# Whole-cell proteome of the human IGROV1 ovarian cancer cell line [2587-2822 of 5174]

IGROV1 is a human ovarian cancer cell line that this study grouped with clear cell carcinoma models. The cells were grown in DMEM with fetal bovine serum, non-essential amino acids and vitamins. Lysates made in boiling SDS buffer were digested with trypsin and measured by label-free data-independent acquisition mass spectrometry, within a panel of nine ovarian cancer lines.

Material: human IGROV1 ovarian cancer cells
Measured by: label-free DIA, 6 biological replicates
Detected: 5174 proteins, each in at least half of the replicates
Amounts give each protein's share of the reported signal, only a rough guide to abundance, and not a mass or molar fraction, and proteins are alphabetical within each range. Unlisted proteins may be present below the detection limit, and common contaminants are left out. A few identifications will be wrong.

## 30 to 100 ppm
Gene,Protein
ACO1,Cytoplasmic aconitate hydratase
ACSS2,"Acetyl-coenzyme A synthetase, cytoplasmic"
AIG1,Androgen-induced gene 1 protein
ALDH6A1,"Methylmalonate-semialdehyde/malonate-semialdehyde dehydrogenase [acylating], mitochondrial"
ANKRD28,Serine/threonine-protein phosphatase 6 regulatory ankyrin repeat subunit A
AP1S1,AP-1 complex subunit sigma-1A
ARAP1,"Arf-GAP with Rho-GAP domain, ANK repeat and PH domain-containing protein 1"
ARFGEF1,Brefeldin A-inhibited guanine nucleotide-exchange protein 1
ARGLU1,Arginine and glutamate-rich protein 1
ARHGAP17,Rho GTPase-activating protein 17
ARID3A,AT-rich interactive domain-containing protein 3A
ARL5A,ADP-ribosylation factor-like protein 5A
ARMC10,Armadillo repeat-containing protein 10
ASAH1,Acid ceramidase
ASCC3,Activating signal cointegrator 1 complex subunit 3
ASH2L,Set1/Ash2 histone methyltransferase complex subunit ASH2
ASS1,Argininosuccinate synthase
ATP6AP1,V-type proton ATPase subunit S1
ATP6V1G1,V-type proton ATPase subunit G 1
ATXN7L3B,Ataxin-7-like protein 3B
BCAS2,Pre-mRNA-splicing factor SPF27
BMP7,Bone morphogenetic protein 7
BUD31,Protein BUD31 homolog
C12orf57,Protein C10
CCDC93,Coiled-coil domain-containing protein 93
CD151,CD151 antigen
CDYL,Chromodomain Y-like protein
CGGBP1,CGG triplet repeat-binding protein 1
COA3,"Cytochrome c oxidase assembly factor 3 homolog, mitochondrial"
COASY,Bifunctional coenzyme A synthase
COPS5,COP9 signalosome complex subunit 5
COPS8,COP9 signalosome complex subunit 8
CORO7,Coronin-7
CPSF4,Cleavage and polyadenylation specificity factor subunit 4
CREB1,Cyclic AMP-responsive element-binding protein 1
CRNKL1,Crooked neck-like protein 1
CST3,Cystatin-C
CYFIP2,Cytoplasmic FMR1-interacting protein 2
CZIB,CXXC motif containing zinc binding protein
DBR1,Lariat debranching enzyme
DBT,"Lipoamide acyltransferase component of branched-chain alpha-keto acid dehydrogenase complex, mitochondrial"
DHPS,Deoxyhypusine synthase
DNAJC11,DnaJ homolog subfamily C member 11
DNAJC17,DnaJ homolog subfamily C member 17
DOCK7,Dedicator of cytokinesis protein 7
DPP3,Dipeptidyl peptidase 3
DPY19L1,Protein C-mannosyl-transferase DPY19L1
DSG2,Desmoglein-2
EARS2,"Nondiscriminating glutamyl-tRNA synthetase EARS2, mitochondrial"
ECE1,Endothelin-converting enzyme 1
EIF1,Eukaryotic translation initiation factor 1
EIF2B3,Translation initiation factor eIF2B subunit gamma
EIF2B5,Translation initiation factor eIF2B subunit epsilon
EIPR1,EARP and GARP complex-interacting protein 1
ELP1,Elongator complex protein 1
ERC1,ELKS/Rab6-interacting/CAST family member 1
EXOC7,Exocyst complex component 7
EXOSC10,Exosome complex component 10
EYA3,Protein phosphatase EYA3
FAHD2A,"Oxaloacetate tautomerase FAHD2A, mitochondrial"
FAM162A,Protein FAM162A
FAM50A,Protein FAM50A
FAM98A,Protein FAM98A
FCHO2,F-BAR domain only protein 2
FECH,"Ferrochelatase, mitochondrial"
FRYL,Protein furry homolog-like
GATAD2A,Transcriptional repressor p66-alpha
GATAD2B,Transcriptional repressor p66-beta
GATC,"Glutamyl-tRNA(Gln) amidotransferase subunit C, mitochondrial"
GBA1,Lysosomal acid glucosylceramidase
GGT1/GGT2P,Glutathione hydrolase 1 proenzyme
GIGYF2,GRB10-interacting GYF protein 2
GLA,Alpha-galactosidase A
GOLGA5,Golgin subfamily A member 5
GOSR2,Golgi SNAP receptor complex member 2
GPD1L,Glycerol-3-phosphate dehydrogenase 1-like protein
GPKOW,G-patch domain and KOW motifs-containing protein
GRB7,Growth factor receptor-bound protein 7
GSK3A,Glycogen synthase kinase-3 alpha
GSPT2,Eukaryotic peptide chain release factor GTP-binding subunit ERF3B
GTF2F2,General transcription factor IIF subunit 2
HAGH,"Hydroxyacylglutathione hydrolase, mitochondrial"
HARS2,"Histidine--tRNA ligase, mitochondrial"
HDAC2,Histone deacetylase 2
HGH1,Protein HGH1 homolog
IFITM3,Interferon-induced transmembrane protein 3
IGBP1,Immunoglobulin-binding protein 1
IPO8,Importin-8
IRF2BPL,Probable E3 ubiquitin-protein ligase IRF2BPL
ITCH,E3 ubiquitin-protein ligase Itchy homolog
ITPR3,"Inositol 1,4,5-trisphosphate-gated calcium channel ITPR3"
KIF13B,Kinesin-like protein KIF13B
KIF1A,Kinesin-like protein KIF1A
KIF21A,Kinesin-like protein KIF21A
KRBA1,Protein KRBA1
LAMTOR3,Ragulator complex protein LAMTOR3
LPCAT1,Lysophosphatidylcholine acyltransferase 1
LRRC20,Leucine-rich repeat-containing protein 20
LRRC57,Leucine-rich repeat-containing protein 57
MAGED2,Melanoma-associated antigen D2
MAN1B1,"Endoplasmic reticulum mannosyl-oligosaccharide 1,2-alpha-mannosidase"
MAN2B1,Lysosomal alpha-mannosidase
MAP2K2,Dual specificity mitogen-activated protein kinase kinase 2
MBD2,Methyl-CpG-binding domain protein 2
MCAT,"Malonyl-CoA-acyl carrier protein transacylase, mitochondrial"
MEAK7,MTOR-associated protein MEAK7
METTL1,tRNA (guanine-N(7)-)-methyltransferase
MIA2,Melanoma inhibitory activity protein 2
MICU1,"Calcium uptake protein 1, mitochondrial"
MIER1,Mesoderm induction early response protein 1
MLF2,Myeloid leukemia factor 2
MORF4L1,Mortality factor 4-like protein 1
MORF4L2,Mortality factor 4-like protein 2
MPC2,Mitochondrial pyruvate carrier 2
MRPL15,Large ribosomal subunit protein uL15m
MRPL20,Large ribosomal subunit protein bL20m
MRPL4,Large ribosomal subunit protein uL4m
MRPL48,Large ribosomal subunit protein mL48
MRPS33,Small ribosomal subunit protein mS33
MRPS34,Small ribosomal subunit protein mS34
NAA25,"N-alpha-acetyltransferase 25, NatB auxiliary subunit"
NAGA,Alpha-N-acetylgalactosaminidase
NAGLU,Alpha-N-acetylglucosaminidase
NCEH1,Neutral cholesterol ester hydrolase 1
NDUFA8,NADH dehydrogenase [ubiquinone] 1 alpha subcomplex subunit 8
NDUFB5,"NADH dehydrogenase [ubiquinone] 1 beta subcomplex subunit 5, mitochondrial"
NEK9,Serine/threonine-protein kinase Nek9
NELFA,Negative elongation factor A
NMI,N-myc-interactor
NOA1,Nitric oxide-associated protein 1
NOL10,Nucleolar protein 10
NOL9,Polynucleotide 5'-hydroxyl-kinase NOL9
NRCAM,Neuronal cell adhesion molecule
NUDT1,Oxidized purine nucleoside triphosphate hydrolase
NUDT16,U8 snoRNA-decapping enzyme
NUDT2,Bis(5'-nucleosyl)-tetraphosphatase [asymmetrical]
PC,"Pyruvate carboxylase, mitochondrial"
PCCB,"Propionyl-CoA carboxylase beta chain, mitochondrial"
PDCD10,Programmed cell death protein 10
PDS5B,Sister chromatid cohesion protein PDS5 homolog B
PHAX,Phosphorylated adapter RNA export protein
PIH1D1,PIH1 domain-containing protein 1
PITRM1,"Presequence protease, mitochondrial"
PNO1,RNA-binding protein PNO1
POLR1A,DNA-directed RNA polymerase I subunit RPA1
POLR2G,DNA-directed RNA polymerase II subunit RPB7
PRIM2,DNA primase large subunit
PRKRA,Interferon-inducible double-stranded RNA-dependent protein kinase activator A
PRPF38B,Pre-mRNA-splicing factor 38B
PRPS2,Ribose-phosphate pyrophosphokinase 2
PTBP3,Polypyrimidine tract-binding protein 3
PTPRA,Receptor-type tyrosine-protein phosphatase alpha
PWP1,Periodic tryptophan protein 1 homolog
QDPR,Dihydropteridine reductase
RAB11FIP1,Rab11 family-interacting protein 1
RAB27A,Ras-related protein Rab-27A
RABAC1,Prenylated Rab acceptor protein 1
RAD21,Double-strand-break repair protein rad21 homolog
RAF1,RAF proto-oncogene serine/threonine-protein kinase
RBM22,Pre-mRNA-splicing factor RBM22
RBM7,RNA-binding protein 7
RCOR3/RCOR1,REST corepressor 3
RNF213,E3 ubiquitin-protein ligase RNF213
RPP30,Ribonuclease P protein subunit p30
RTCA,RNA 3'-terminal phosphate cyclase
SDHC,"Succinate dehydrogenase cytochrome b560 subunit, mitochondrial"
SEC24A,Protein transport protein Sec24A
SHPK,Sedoheptulokinase
SHROOM1,Protein Shroom1
SIGMAR1,Sigma non-opioid intracellular receptor 1
SIN3A,Paired amphipathic helix protein Sin3a
SLC12A4,Solute carrier family 12 member 4
SLC16A1,Monocarboxylate transporter 1
SLC30A1,Proton-coupled zinc antiporter SLC30A1
SLC38A1,Sodium-coupled neutral amino acid symporter 1
SLC7A1,High affinity cationic amino acid transporter 1
SLK,STE20-like serine/threonine-protein kinase
SMARCA2/SMARCA4,SWI/SNF-related matrix-associated actin-dependent regulator of chromatin subfamily A member 2
SMPD4,Sphingomyelin phosphodiesterase 4
SMYD5,Protein-lysine N-trimethyltransferase SMYD5
SNRNP27,U4/U6.U5 small nuclear ribonucleoprotein 27 kDa protein
SNTB1,Beta-1-syntrophin
SPC24,Kinetochore protein Spc24
SPR,Sepiapterin reductase
SREK1,Splicing regulatory glutamine/lysine-rich protein 1
SRGAP1,SLIT-ROBO Rho GTPase-activating protein 1
SRPK2,SRSF protein kinase 2
STAU2,Double-stranded RNA-binding protein Staufen homolog 2
STEAP3,Metalloreductase STEAP3
STK3,Serine/threonine-protein kinase 3
STK39,STE20/SPS1-related proline-alanine-rich protein kinase
STX3,Syntaxin-3
STX4,Syntaxin-4
STXBP1,Syntaxin-binding protein 1
SYMPK,Symplekin
TATDN1,Deoxyribonuclease TATDN1
TBC1D13,TBC1 domain family member 13
TBC1D5,TBC1 domain family member 5
TBL2,Transducin beta-like protein 2
TENM3,Teneurin-3
TEX10,Testis-expressed protein 10
TFB1M,"Dimethyladenosine transferase 1, mitochondrial"
TIMM9,Mitochondrial import inner membrane translocase subunit Tim9
TK1,"Thymidine kinase, cytosolic"
TM7SF2,Delta(14)-sterol reductase TM7SF2
TMED1,Transmembrane emp24 domain-containing protein 1
TMED2,Transmembrane emp24 domain-containing protein 2
TMEM11,"Transmembrane protein 11, mitochondrial"
TMEM126A,Transmembrane protein 126A
TMEM192,Transmembrane protein 192
TMEM214,Transmembrane protein 214
TMEM70,"Transmembrane protein 70, mitochondrial"
TMF1,TATA element modulatory factor
TOR1AIP2,Torsin-1A-interacting protein 2
TP53BP2,Apoptosis-stimulating of p53 protein 2
TRAPPC8,Trafficking protein particle complex subunit 8
TRMT10C,tRNA methyltransferase 10 homolog C
TSNAX,Translin-associated protein X
UBE2G2,Ubiquitin-conjugating enzyme E2 G2
UBE2O,(E3-independent) E2 ubiquitin-conjugating enzyme
UBE2Q1,Ubiquitin-conjugating enzyme E2 Q1
UBQLN1,Ubiquilin-1
UBQLN4,Ubiquilin-4
UQCC1,Ubiquinol-cytochrome c reductase complex assembly factor 1
URB2,Unhealthy ribosome biogenesis protein 2 homolog
UTP14A,U3 small nucleolar RNA-associated protein 14 homolog A
VKORC1L1,Vitamin K epoxide reductase complex subunit 1-like protein 1
VPS37A,Vacuolar protein sorting-associated protein 37A
WDR82,WD repeat-containing protein 82
WIPF2,WAS/WASL-interacting protein family member 2
WWTR1,WW domain-containing transcription regulator protein 1
YIPF3,Protein YIPF3
YKT6,Synaptobrevin homolog YKT6
ZMIZ2,Zinc finger MIZ domain-containing protein 2
ZNF706,Zinc finger protein 706
ZW10,Centromere/kinetochore protein zw10 homolog